HexCer 18:1;O2/22:3

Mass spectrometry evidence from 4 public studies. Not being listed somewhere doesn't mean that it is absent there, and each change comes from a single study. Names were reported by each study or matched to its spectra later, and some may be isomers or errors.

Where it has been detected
  T3M4 cells (Homo sapiens) | 1 study
  liver (Mus musculus) | 1 study
  liver tumor (Mus musculus) | 1 study
  pancreatic cancer cells (Mus musculus) | 1 study

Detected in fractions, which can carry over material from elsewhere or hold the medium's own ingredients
  SH-SY5Y cells, endolysosomes (Homo sapiens) | 1 study

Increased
  alpha-eleostearic acid (50 uM, 24 h) vs vehicle, in RPMI — mouse pancreatic ductal adenocarcinoma mPDAC1 cells cultured in RPMI — 49-fold (n=3)
  alpha-eleostearic acid (50 uM, 24 h) vs vehicle, in TIFM plus arginine — mouse pancreatic ductal adenocarcinoma mPDAC1 cells cultured in TIFM supplemented with arginine (1.149 mM) — quantified only in TIFM+Arg a-ESA (n=3)